## cth (Cystathionine gamma-lyase) in Xenopus tropicalis

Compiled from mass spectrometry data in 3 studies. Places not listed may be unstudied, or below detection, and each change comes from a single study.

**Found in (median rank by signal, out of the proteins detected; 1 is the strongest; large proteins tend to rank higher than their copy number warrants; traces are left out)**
• back skin — rank 460 of 2100 (1 study)
• embryo — rank 450 of 1900 (1 study)
• toe tip — rank 550 of 2300 (1 study)
• toe tip with claw — rank 710 of 2100 (1 study)

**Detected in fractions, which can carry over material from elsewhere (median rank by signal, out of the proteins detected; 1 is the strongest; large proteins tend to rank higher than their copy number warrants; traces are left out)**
• skin, stratum corneum — rank 280 of 1200 (1 study)

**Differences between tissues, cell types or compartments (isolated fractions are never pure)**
• clawed inner toe tips vs back skin, in Xenopus tropicalis: 2-fold lower (n=3)